## Danio rerio actbb – Actin, cytoplasmic 2

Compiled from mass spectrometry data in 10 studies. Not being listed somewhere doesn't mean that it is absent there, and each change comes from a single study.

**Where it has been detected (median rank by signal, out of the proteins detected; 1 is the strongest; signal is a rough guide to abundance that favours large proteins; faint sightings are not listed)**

  PAC2 cells [#1 of 6400 (1 study)]
  retina [#2 of 1300 (1 study)]
  testis [#2 of 1100 (1 study)]
  brain [#2 of 800 (1 study)]
  telencephalon [#3 of 700 (1 study)]
  tectum and habenula [#4 of 720 (1 study)]
  liver [#4 of 700 (1 study)]
  eye [#8 of 2700 (1 study)]
  medulla oblongata [#7 of 580 (1 study)]
  larva [#29 of 6000 (1 study)]
  heart atrium [#23 of 830 (1 study)]
  larval trunk [#240 of 6800 (1 study)]

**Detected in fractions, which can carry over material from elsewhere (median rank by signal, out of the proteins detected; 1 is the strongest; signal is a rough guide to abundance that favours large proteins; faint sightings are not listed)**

  retina photoreceptors, outer segments [#13 of 1000 (1 study)]
  brain, myelin [#13 of 480 (1 study)]